## Cyth4 (Cytohesin-4), Mus musculus

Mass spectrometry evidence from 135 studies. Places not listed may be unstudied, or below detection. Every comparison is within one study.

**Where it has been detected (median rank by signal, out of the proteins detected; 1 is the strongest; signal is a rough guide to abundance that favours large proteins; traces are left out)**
  Hoxb8-derived macrophages: no. 830 of 5100 (2 studies, 730 to 940)
  microglia: no. 1200 of 6100 (8 studies, middle half 1100 to 1400)
  bone marrow inflammatory monocytes: no. 1300 of 6700 (1 study)
  splenic red pulp macrophages: no. 1400 of 6400 (1 study)
  spinal cord macrophages: no. 1600 of 8400 (1 study)
  RAW264.7 cells: no. 1500 of 5300 (3 studies, 1400 to 1600)
  blood myeloid cells: no. 1600 of 6000 (1 study)
  γδT17 cells: no. 1600 of 6100 (1 study)
  bone marrow-derived macrophages: no. 1600 of 5600 (10 studies, middle half 1300 to 1800)
  peritoneal macrophages: no. 1800 of 6800 (1 study)
  preosteoclasts: no. 1700 of 5600 (1 study)
  immortalized macrophages: no. 1600 of 4900 (1 study)
  J774A.1 cells: no. 1800 of 5900 (1 study)
  bone marrow neutrophils: no. 1600 of 4000 (3 studies, 1400 to 2300)
  gonadal white adipocytes: no. 2200 of 7600 (1 study)
  synovial fluid cells: no. 1400 of 3100 (1 study)
  forearm bone: no. 2000 of 6400 (1 study)
  spleen T cells: no. 1500 of 3300 (1 study)
  natural killer cells: no. 1800 of 4600 (2 studies, 1600 to 1900)
  femur: no. 2100 of 6200 (1 study)
  immortalized bone marrow-derived macrophages: no. 1800 of 4400 (5 studies, 1500 to 3800)
  lung neutrophils: no. 1700 of 4000 (2 studies, 1500 to 1900)
  pelvis: no. 2100 of 6100 (1 study)
  cultured microglia: no. 2300 of 7000 (1 study)
  N9 microglia: no. 2200 of 6300 (1 study)
  induced regulatory T cells: no. 1700 of 3800 (1 study)
  naive CD8+ T cells: no. 1900 of 4700 (2 studies)
  IMG microglial cells: no. 2400 of 7700 (2 studies, 2300 to 2600)
  bone marrow monocytes: no. 1800 of 4100 (1 study)
  BMA3.1A7 cells: no. 2100 of 5500 (1 study)
  naive CD4+ T cells: no. 1900 of 4200 (2 studies, 1400 to 2300)
  peritoneal exudate cells: no. 2000 of 4700 (1 study)
  Hoxb8-derived neutrophils: no. 1900 of 3900 (1 study)
  osteoclasts: no. 1800 of 3400 (1 study)
  AML cells: no. 2300 of 5600 (1 study)
  bone marrow: no. 2700 of 7600 (2 studies, 2200 to 3100)
  spleen: no. 2700 of 7500 (9 studies, middle half 2200 to 3800)
  activated CD4+ T cells: no. 2200 of 4600 (2 studies, 1900 to 2500)
  activated B cells: no. 2900 of 7800 (2 studies, 2400 to 3400)
  CD4+ T cells: no. 2700 of 6600 (8 studies, middle half 2200 to 3000)
  CD8+ T cells: no. 2700 of 6700 (12 studies, middle half 1600 to 3300)
  calvaria: no. 2300 of 4600 (1 study)
  cytotoxic T cells: no. 2800 of 6600 (5 studies, 2500 to 3100)
  bone marrow-derived dendritic cells: no. 2000 of 3200 (1 study)
  Th2 cells: no. 3000 of 7200 (2 studies, 2900 to 3100)
  T cells: no. 3100 of 7400 (1 study)
  activated splenocytes: no. 2700 of 5000 (1 study)
  bEnd.3 cells: no. 2800 of 5300 (2 studies, 2000 to 3600)
  blood progenitor cells: no. 3500 of 8300 (1 study)
  striatum: no. 3400 of 7800 (1 study)
  alveolar macrophages: no. 2500 of 4000 (1 study)
  peritoneal mast cells: no. 2700 of 4700 (1 study)
  thymus: no. 3800 of 8000 (1 study)
  liver-recruited macrophages: no. 2900 of 4600 (1 study)
  BV-2 cells: no. 3300 of 6100 (4 studies, 960 to 4500)
  visceral adipose tissue: no. 4100 of 8700 (1 study)
  hematopoietic progenitor cells: no. 4000 of 6600 (1 study)
  B cells: no. 4200 of 7000 (2 studies, 3800 to 4500)
  small intestine: no. 4300 of 6900 (1 study)
  subcutaneous white adipose tissue: no. 4500 of 6900 (2 studies, 3900 to 5100)
  MutuDC cells: no. 4300 of 6400 (1 study)
  lung: no. 4800 of 7400 (6 studies, 2400 to 6400)
  mammary xenograft tumor (Homo sapiens with Mus musculus): no. 5100 of 8300 (1 study)
  subcutaneous adipose tissue: no. 5200 of 8700 (1 study)
  forebrain: no. 5000 of 7600 (1 study)
  brown adipose tissue: no. 5500 of 7900 (1 study)

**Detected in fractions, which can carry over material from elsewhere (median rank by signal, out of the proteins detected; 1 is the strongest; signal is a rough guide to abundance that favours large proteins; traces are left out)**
  bone marrow neutrophils, neutrophil extracellular traps: no. 720 of 4600 (1 study)
  bone marrow neutrophils, neutrophil extracellular traps (Mus musculus with SFTS virus): no. 720 of 4200 (1 study)
  bone marrow, cytoplasm: no. 1100 of 7300 (1 study)

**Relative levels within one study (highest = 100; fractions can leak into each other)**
  microglia 100, cultured microglia 49, BV-2 cells 9
  bone marrow 100, spleen 96, subcutaneous white adipose tissue 43, lung 41

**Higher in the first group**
  LPS + IL-4 stimulation vs naive — primary B cells from mouse lymph nodes, activated in culture — 9.8× (n=3)
  LPS and IL-4 (24 h) vs naive — CD19+ B cells sorted from lymph nodes of adult C57BL/6 mice — 1.7× (n=3)
  anti-CD40 (40 h) vs naive — B cells purified from lymph nodes of adult C57BL/6 mice — 2.2× (n=3)
  anti-CD40 + IL-4 (40 h) vs naive — B cells purified from lymph nodes of adult C57BL/6 mice — 1.7× (n=3)
  anti-IgM (40 h) vs naive — B cells purified from lymph nodes of adult C57BL/6 mice — 4.6× (n=3)
  anti-IgM + anti-CD40 (40 h) vs naive — B cells purified from lymph nodes of adult C57BL/6 mice — 3.5× (n=3); this study has 2 more such comparisons
  Ybx1 shRNA knockdown vs non-targeting shRNA — mouse Ba/F3 pro-B cells expressing JAK2 V617F — 1.7× (n=4)
  Compound 27 Elovl1 inhibitor (5 days) vs vehicle — cytoplasmic fraction of bone marrow cells from INR leukemic mice co-cultured with bone marrow endothelial cells — 2.3× (n=3)
  DSS colitis day 10 vs healthy — decellularized extracellular matrix of colon from mice — 1.7× (n=5)
  treated vs untreated — distal colon of mice — 2.3× (n=8)
  medium from Atg7 knockout adipocytes vs medium from wild type adipocytes, both on high-fat diet — medium conditioned for 24 h by gonadal white adipose tissue adipocytes from high-fat-diet-fed mice — 1.5× (n=4)
  day 4 neutrophils vs day 0 progenitors, control cells — neutrophils differentiated from mouse Hoxb8 cells for 4 days vs mouse Hoxb8 cell-derived progenitors, before differentiation — 6.5× (n=3)
  Pam3CSK4 (100 ng/mL, 6 h) vs untreated — immortalized bone-marrow-derived macrophages from mice — 1.5× (n=3)
  Pam3CSK4 priming then transfected lipid IVa vs untreated — immortalized bone-marrow-derived macrophages from mice — 1.6× (n=3)
  CDAHFD vs regular chow — liver of mice — 2.6× (n=6)
  CCl4 vs olive oil control — liver of male C57BL/6 mice — 1.8× (n=3)
  hepatocyte-specific Atg7 knockout vs control — cytoplasmic fraction of livers from 3-month-old C57BL/6 mice — 5.3×
  fast food-mimicking diet vs low-fat diet, both at 22 °C for 24 weeks — liver of adult male mice — 1.9× (n=6)
  bleomycin-induced fibrosis at day 28 vs healthy day 0 — lung tissue of mice — 1.8× (n=4)
  bleomycin (21 days) vs PBS, in wild type — lung of adult C57BL/6J mice — 1.4× (n=3)
  CpG vs mock — MutuDC dendritic cell line from mouse — 6.9× (n=3)
  cerulein-induced acute pancreatitis vs sham — pancreas of mice — 1.7× (n=6)
  treated vs untreated — proximal colon of mice — 1.9× (n=8)
  Pkp2 conditional knockout vs control — right ventricle of mice — 2.3× (n=5)
  imiquimod with vehicle gel vs vehicle gel only — back skin of adult mice — 1.9× (n=6)
  4 weeks vs 1 week of age — spleen of C57BL/6J mice — 2.1× (n=10)
  high-fat diet in low responders vs control diet — visceral white adipose tissue of adult male C57BL/6 mice — 1.9× (n=6)

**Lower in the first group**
  rapamycin vs no rapamycin, both with anti-IgM + anti-CD40 + IL-4 — primary B cells from mouse lymph nodes, activated in culture — 2.6× (n=3)
  activated vs naive — primary B cells from mouse lymph nodes — 2.4× (n=3)
  TLR9 ligand added vs none, in wild-type B cells stimulated with anti-IgM and anti-CD40 — splenic CD23+ B cells from mice, purified and stimulated in vitro — 1.3× (n=4)
  CD3/CD28 activation for 24 h vs non-stimulated, empty vector — primary CD4+ T cells from mice transduced with an empty vector — 2.3× (n=4)
  CD3/CD28 activation for 48 h vs non-stimulated, empty vector — primary CD4+ T cells from mice transduced with an empty vector — 2.3× (n=4)
  CD3/CD28 stimulation for 48 h vs not stimulated, Foxk1 knockout — CD8+ T cells from wild-type mice — 2.5× (n=4)
  Mycobacterium tuberculosis infection (MOI 5, 24 h) vs uninfected — J774.2 mouse macrophage cells — 2.2× (n=3)
  NPLC0393 vs no NPLC0393, both with CCl4 — liver of male C57BL/6 mice — 1.4× (n=3)
  poly(I:C) (10 µg/ml, 24 h) vs untrained — macrophages differentiated in culture from mouse Hoxb8 progenitors with M-CSF — 1.5× (n=4)
  cold (5 °C) vs thermoneutral (30 °C), 3 weeks — subcutaneous white adipose tissue of male C57BL/6J mice — 1.7× (n=5)

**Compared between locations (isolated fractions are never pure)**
  pDC vs cDC1 — Mus musculus — 2.5× higher (n=4)
  pDC vs cDC2 — Mus musculus — 2.5× higher (n=4)
  TIS vs parental cell lysate — Mus musculus T-cell blasts — 28× higher (n=3)
  thymus vs spleen — Mus musculus — quantified only in spleen (n=3)